Title: At3g25580 Thioredoxin superfamily protein, Arabidopsis thaliana

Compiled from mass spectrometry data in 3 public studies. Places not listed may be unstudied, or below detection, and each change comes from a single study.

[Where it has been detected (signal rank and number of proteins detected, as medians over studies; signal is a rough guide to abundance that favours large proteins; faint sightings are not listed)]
whole plant	rank 6400 of 10000 (1 study)

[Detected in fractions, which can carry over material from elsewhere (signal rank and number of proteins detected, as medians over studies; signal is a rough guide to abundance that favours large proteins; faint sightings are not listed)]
cell suspension culture, soluble fraction	rank 930 of 6000 (1 study)

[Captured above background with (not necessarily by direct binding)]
YFP-RH3 pull-down vs untransformed control, Pst DC3000 hrcC- inoculated [anti-GFP pull-downs from leaves of adult Arabidopsis thaliana plants inoculated with Pseudomonas syringae pv. tomato DC3000 hrcC-]: quantified only in RH3 hrcC- (n=3)